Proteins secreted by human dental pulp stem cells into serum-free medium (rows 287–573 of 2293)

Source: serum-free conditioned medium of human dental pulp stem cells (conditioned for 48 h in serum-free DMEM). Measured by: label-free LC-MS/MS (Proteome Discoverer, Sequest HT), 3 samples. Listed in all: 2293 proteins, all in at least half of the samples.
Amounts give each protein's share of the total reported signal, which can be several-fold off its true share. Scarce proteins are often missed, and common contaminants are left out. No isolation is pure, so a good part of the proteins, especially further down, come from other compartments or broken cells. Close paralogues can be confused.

Gene	Protein	Share (%)
CCT3	T-complex protein 1 subunit gamma	0.033
ANPEP	Aminopeptidase N	0.033
SRGN	Serglycin	0.032
ENSEMBL:ENSBTAP00000037665	(Bos taurus) similar to Pregnancy zone protein, partial	0.032
GALNT2	Polypeptide N-acetylgalactosaminyltransferase 2	0.032
ACLY	ATP-citrate synthase	0.031
CCT8	T-complex protein 1 subunit theta	0.031
H1-3	Histone H1.3	0.031
RAD23B	UV excision repair protein RAD23 homolog B	0.031
RPL5	Large ribosomal subunit protein uL18	0.031
ADAM9	Disintegrin and metalloproteinase domain-containing protein 9	0.031
GGH	Gamma-glutamyl hydrolase	0.031
CCT2	T-complex protein 1 subunit beta	0.031
FKBP1A	Peptidyl-prolyl cis-trans isomerase FKBP1A	0.031
HSPB1	Heat shock protein beta-1	0.031
GANAB	Neutral alpha-glucosidase AB	0.031
RRBP1	Ribosome-binding protein 1	0.031
TCP1	T-complex protein 1 subunit alpha	0.03
GSTO1	Glutathione S-transferase omega-1	0.03
RPLP2	Large ribosomal subunit protein P2	0.03
CCT6A	T-complex protein 1 subunit zeta	0.03
DDX39B	Spliceosome RNA helicase DDX39B	0.03
DAG1	Dystroglycan 1	0.03
TGFB2	Transforming growth factor beta-2 proprotein	0.03
B4GAT1	Beta-1,4-glucuronyltransferase 1	0.029
EEF1B2	Elongation factor 1-beta	0.029
TPP1	Tripeptidyl-peptidase 1	0.029
PABPC1	Polyadenylate-binding protein 1	0.029
UBE2D3	Ubiquitin-conjugating enzyme E2 D3	0.029
G6PD	Glucose-6-phosphate 1-dehydrogenase	0.029
HNRNPK	Heterogeneous nuclear ribonucleoprotein K	0.028
FAM20C	Extracellular serine/threonine protein kinase FAM20C	0.028
LMNB2	Lamin-B2	0.028
NEO1	Neogenin	0.028
CSTB	Cystatin-B	0.028
F10	Coagulation factor X	0.028
PSMA4	Proteasome subunit alpha type-4	0.028
TGFB1	Transforming growth factor beta-1 proprotein	0.028
EEF1D	Elongation factor 1-delta	0.028
FAT1	Protocadherin Fat 1	0.028
EIF4E	Eukaryotic translation initiation factor 4E	0.028
SEMA7A	Semaphorin-7A	0.028
PSMA6	Proteasome subunit alpha type-6	0.027
HDGF	Hepatoma-derived growth factor	0.027
UBA1	Ubiquitin-like modifier-activating enzyme 1	0.027
TWSG1	Twisted gastrulation protein homolog 1	0.027
PSMA7	Proteasome subunit alpha type-7	0.027
PGD	6-phosphogluconate dehydrogenase, decarboxylating	0.027
RPLP0	Large ribosomal subunit protein uL10	0.027
PUF60	Poly(U)-binding-splicing factor PUF60	0.026
PSMB1	Proteasome subunit beta type-1	0.026
COL7A1	Collagen alpha-1(VII) chain	0.026
DPYSL3	Dihydropyrimidinase-related protein 3	0.026
HNRNPC	Heterogeneous nuclear ribonucleoproteins C1/C2	0.026
RNASET2	Ribonuclease T2	0.026
ARPC4	Actin-related protein 2/3 complex subunit 4	0.025
MRC2	C-type mannose receptor 2	0.025
BMP1	Bone morphogenetic protein 1	0.025
ANGPT1	Angiopoietin-1	0.025
HMGA1	High mobility group protein HMG-I/HMG-Y	0.025
ZYX	Zyxin	0.025
PGLS	6-phosphogluconolactonase	0.025
ADAMTSL1	ADAMTS-like protein 1	0.025
DDB1	DNA damage-binding protein 1	0.025
PSMA2	Proteasome subunit alpha type-2	0.025
EXT2	Exostosin-2	0.024
CSF1	Macrophage colony-stimulating factor 1	0.024
RNASE4	Ribonuclease 4	0.024
HEXB	Beta-hexosaminidase subunit beta	0.024
KYAT1	Kynurenine--oxoglutarate transaminase 1	0.024
RPL12	Large ribosomal subunit protein uL11	0.024
CNDP2	Cytosolic non-specific dipeptidase	0.024
PTBP1	Polypyrimidine tract-binding protein 1	0.024
PSME1	Proteasome activator complex subunit 1	0.024
SEPTIN9	Septin-9	0.024
XRCC6	X-ray repair cross-complementing protein 6	0.024
RAN	GTP-binding nuclear protein Ran	0.024
LMNB1	Lamin-B1	0.023
PDGFD	Platelet-derived growth factor D	0.023
GALNT5	Polypeptide N-acetylgalactosaminyltransferase 5	0.023
CLSTN2	Calsyntenin-2	0.023
LTBP3	Latent-transforming growth factor beta-binding protein 3	0.023
HARS1	Histidine--tRNA ligase, cytoplasmic	0.023
PRSS23	Serine protease 23	0.023
CCT4	T-complex protein 1 subunit delta	0.022
CHI3L1	Chitinase-3-like protein 1	0.022
GOT1	Aspartate aminotransferase, cytoplasmic	0.022
STRAP	Serine-threonine kinase receptor-associated protein	0.021
PSME2	Proteasome activator complex subunit 2	0.021
PAFAH1B1	Platelet-activating factor acetylhydrolase IB subunit beta	0.021
RNH1	Ribonuclease inhibitor	0.021
MYDGF	Myeloid-derived growth factor	0.021
NME1	Nucleoside diphosphate kinase A	0.021
NEDD8	Ubiquitin-like protein NEDD8	0.021
COL8A1	Collagen alpha-1(VIII) chain	0.021
GBE1	1,4-alpha-glucan-branching enzyme	0.021
UBE2N	Ubiquitin-conjugating enzyme E2 N	0.02
SFPQ	Splicing factor, proline- and glutamine-rich	0.02
SEPTIN11	Septin-11	0.02
FASN	Fatty acid synthase	0.02
FTH1	Ferritin heavy chain	0.02
CFL2	Cofilin-2	0.02
TUBB	Tubulin beta chain	0.02
S100A13	Protein S100-A13	0.02
ST13	Hsc70-interacting protein	0.02
PSMA3	Proteasome subunit alpha type-3	0.02
B4GALT1	Beta-1,4-galactosyltransferase 1	0.02
CCN2	CCN family member 2	0.019
CAPZB	F-actin-capping protein subunit beta	0.019
ERP44	Endoplasmic reticulum resident protein 44	0.019
PSMA5	Proteasome subunit alpha type-5	0.019
EXT1	Exostosin-1	0.019
CRIP1	Cysteine-rich protein 1	0.019
MAPRE1	Microtubule-associated protein RP/EB family member 1	0.019
PSMB5	Proteasome subunit beta type-5	0.019
YWHAG	14-3-3 protein gamma	0.019
VEGFC	Vascular endothelial growth factor C	0.019
ITGA2	Integrin alpha-2	0.019
CRIM1	Cysteine-rich motor neuron 1 protein	0.018
OS9	Protein OS-9	0.018
TNFRSF11B	Tumor necrosis factor receptor superfamily member 11B	0.018
RACK1	Small ribosomal subunit protein RACK1	0.018
ALDOC	Fructose-bisphosphate aldolase C	0.018
PTPRK	Receptor-type tyrosine-protein phosphatase kappa	0.018
CCT7	T-complex protein 1 subunit eta	0.018
CDC37	Hsp90 co-chaperone Cdc37	0.018
CNN2	Calponin-2	0.018
RPS12	Small ribosomal subunit protein eS12	0.018
CNN3	Calponin-3	0.018
NUDC	Nuclear migration protein nudC	0.018
CAPNS1	Calpain small subunit 1	0.018
MVP	Major vault protein	0.018
EIF3A	Eukaryotic translation initiation factor 3 subunit A	0.018
SEPTIN2	Septin-2	0.018
H3-3A	Histone H3.3	0.018
PDCD6IP	Programmed cell death 6-interacting protein	0.018
PAM	Peptidyl-glycine alpha-amidating monooxygenase	0.018
RPS28	Small ribosomal subunit protein eS28	0.018
FAM3C	Protein FAM3C	0.017
MT2A	Metallothionein-2	0.017
MFAP2	Microfibrillar-associated protein 2	0.017
PSAT1	Phosphoserine aminotransferase	0.017
LMAN2	Vesicular integral-membrane protein VIP36	0.017
LASP1	LIM and SH3 domain protein 1	0.017
C4B	Complement C4-B	0.017
C3	Complement C3	0.017
FTL	Ferritin light chain	0.017
CTSD	Cathepsin D	0.017
XRCC5	X-ray repair cross-complementing protein 5	0.017
ABI3BP	Target of Nesh-SH3	0.017
PCBP1	Poly(rC)-binding protein 1	0.017
CFB	Complement factor B	0.017
THBS3	Thrombospondin-3	0.017
SRPX	Sushi repeat-containing protein SRPX	0.017
HNRNPA3	Heterogeneous nuclear ribonucleoprotein A3	0.017
ATP5F1B	ATP synthase F(1) complex subunit beta, mitochondrial	0.017
KPNB1	Importin subunit beta-1	0.017
S100A10	Protein S100-A10	0.017
PDGFRA	Platelet-derived growth factor receptor alpha	0.017
RDX	Radixin	0.016
PSMB2	Proteasome subunit beta type-2	0.016
LTA4H	Leukotriene A-4 hydrolase	0.016
PSMB4	Proteasome subunit beta type-4	0.016
ANP32A	Acidic leucine-rich nuclear phosphoprotein 32 family member A	0.016
ARPC1B	Actin-related protein 2/3 complex subunit 1B	0.016
PTMS	Parathymosin	0.016
IDH1	Isocitrate dehydrogenase [NADP] cytoplasmic	0.016
PEPD	Xaa-Pro dipeptidase	0.016
BAG2	BAG family molecular chaperone regulator 2	0.016
UBE2Z	Ubiquitin-conjugating enzyme E2 Z	0.016
RPS16	Small ribosomal subunit protein uS9	0.016
TWF2	Twinfilin-2	0.016
SET	Protein SET	0.016
CACYBP	Calcyclin-binding protein	0.016
GRN	Progranulin	0.016
NUMA1	Nuclear mitotic apparatus protein 1	0.016
MINPP1	Multiple inositol polyphosphate phosphatase 1	0.016
RBMX	RNA-binding motif protein, X chromosome	0.016
CEMIP	Cell migration-inducing and hyaluronan-binding protein	0.016
UBE2L3	Ubiquitin-conjugating enzyme E2 L3	0.015
GDI1	Rab GDP dissociation inhibitor alpha	0.015
YWHAH	14-3-3 protein eta	0.015
PPP2R1A	Serine/threonine-protein phosphatase 2A 65 kDa regulatory subunit A alpha isoform	0.015
AGRN	Agrin	0.015
HEXA	Beta-hexosaminidase subunit alpha	0.015
BASP1	Brain acid soluble protein 1	0.015
SOD3	Extracellular superoxide dismutase [Cu-Zn]	0.015
DYNC1H1	Cytoplasmic dynein 1 heavy chain 1	0.015
Q1RMK2	(Bos taurus) IGHM protein	0.015
EIF3C	Eukaryotic translation initiation factor 3 subunit C	0.015
MYH11	Myosin-11	0.015
MATN2	Matrilin-2	0.015
XYLT1	Xylosyltransferase 1	0.015
CAPZA1	F-actin-capping protein subunit alpha-1	0.014
ATRN	Attractin	0.014
ADM	Pro-adrenomedullin	0.014
SEPTIN7	Septin-7	0.014
FH	Fumarate hydratase, mitochondrial	0.014
ENSEMBL:ENSBTAP00000013050	(Bos taurus) hypothetical protein	0.014
FABP5	Fatty acid-binding protein 5	0.014
CCN1	CCN family member 1	0.014
CLEC3B	Tetranectin	0.014
CAPG	Macrophage-capping protein	0.014
LIMA1	LIM domain and actin-binding protein 1	0.014
PLTP	Phospholipid transfer protein	0.014
TXNDC17	Thioredoxin domain-containing protein 17	0.014
CUTA	Protein CutA	0.014
PSMB6	Proteasome subunit beta type-6	0.014
DSTN	Destrin	0.014
ANP32B	Acidic leucine-rich nuclear phosphoprotein 32 family member B	0.014
AP2B1	AP-2 complex subunit beta	0.014
COMP	Cartilage oligomeric matrix protein	0.014
NUTF2	Nuclear transport factor 2	0.014
CAPN2	Calpain-2 catalytic subunit	0.014
LIN7C	Protein lin-7 homolog C	0.014
MDK	Midkine	0.014
ITGB1	Integrin beta-1	0.014
DDAH1	N(G),N(G)-dimethylarginine dimethylaminohydrolase 1	0.014
GARS1	Glycine--tRNA ligase	0.014
PRNP	Major prion protein	0.013
EIF3B	Eukaryotic translation initiation factor 3 subunit B	0.013
NPEPPS	Puromycin-sensitive aminopeptidase	0.013
SERPINB1	Leukocyte elastase inhibitor	0.013
ADH5	Alcohol dehydrogenase class-3	0.013
CORO1B	Coronin-1B	0.013
RPSA	Small ribosomal subunit protein uS2	0.013
OTUB1	Ubiquitin thioesterase OTUB1	0.013
DDT	D-dopachrome decarboxylase	0.013
SPOCK1	Testican-1	0.013
MTPN	Myotrophin	0.013
RNPEP	Aminopeptidase B	0.013
ARCN1	Coatomer subunit delta	0.013
HLA-C	HLA class I histocompatibility antigen, C alpha chain	0.013
PA2G4	Proliferation-associated protein 2G4	0.013
STIP1	Stress-induced-phosphoprotein 1	0.013
SNRPB	Small nuclear ribonucleoprotein-associated proteins B and B'	0.013
APEX1	DNA repair nuclease/redox regulator APEX1	0.013
PDLIM5	PDZ and LIM domain protein 5	0.013
CAST	Calpastatin	0.013
TPD52L2	Tumor protein D54	0.013
PDLIM1	PDZ and LIM domain protein 1	0.013
PYGL	Glycogen phosphorylase, liver form	0.012
AKR1A1	Aldo-keto reductase family 1 member A1	0.012
PSMB3	Proteasome subunit beta type-3	0.012
EHD2	EH domain-containing protein 2	0.012
FKBP3	Peptidyl-prolyl cis-trans isomerase FKBP3	0.012
CDH13	Cadherin-13	0.012
ENSEMBL:ENSBTAP00000038329	(Bos taurus) 9 kDa protein	0.012
SND1	Staphylococcal nuclease domain-containing protein 1	0.012
GSS	Glutathione synthetase	0.012
H1-5	Histone H1.5	0.012
PTN	Pleiotrophin	0.012
CLTB	Clathrin light chain B	0.012
PCNA	Proliferating cell nuclear antigen	0.012
KCTD12	BTB/POZ domain-containing protein KCTD12	0.012
RSU1	Ras suppressor protein 1	0.012
GLUD1	Glutamate dehydrogenase 1, mitochondrial	0.012
PRCP	Lysosomal Pro-X carboxypeptidase	0.012
HNRNPAB	Heterogeneous nuclear ribonucleoprotein A/B	0.012
VAT1	Synaptic vesicle membrane protein VAT-1 homolog	0.012
CYCS	Cytochrome c	0.012
SEMA3B	Semaphorin-3B	0.012
DARS1	Aspartate--tRNA ligase, cytoplasmic	0.012
ATP6AP2	Renin receptor	0.012
ARPC3	Actin-related protein 2/3 complex subunit 3	0.012
COPE	Coatomer subunit epsilon	0.012
ATP6AP1	V-type proton ATPase subunit S1	0.012
COL18A1	Collagen alpha-1(XVIII) chain	0.012
SNED1	Sushi, nidogen and EGF-like domain-containing protein 1	0.011
COL2A1	Collagen alpha-1(II) chain	0.011
UBE2V2	Ubiquitin-conjugating enzyme E2 variant 2	0.011
HINT1	Adenosine 5'-monophosphoramidase HINT1	0.011
PRDX3	Thioredoxin-dependent peroxide reductase, mitochondrial	0.011
MMP14	Matrix metalloproteinase-14	0.011
NBL1	Neuroblastoma suppressor of tumorigenicity 1	0.011
LTBP4	Latent-transforming growth factor beta-binding protein 4	0.011
LAMA5	Laminin subunit alpha-5	0.011
NPC2	NPC intracellular cholesterol transporter 2	0.011
MACF1	Microtubule-actin cross-linking factor 1, isoforms 1/2/3/4/5	0.011
GSR	Glutathione reductase, mitochondrial	0.011
COL14A1	Collagen alpha-1(XIV) chain	0.011
ERH	Enhancer of rudimentary homolog	0.011
TBCB	Tubulin-folding cofactor B	0.011
G3BP1	Ras GTPase-activating protein-binding protein 1	0.011
PCMT1	Protein-L-isoaspartate(D-aspartate) O-methyltransferase	0.011
HLA-A	HLA class I histocompatibility antigen, A alpha chain	0.011
PAICS	Bifunctional phosphoribosylaminoimidazole carboxylase/phosphoribosylaminoimidazole succinocarboxamide synthetase	0.011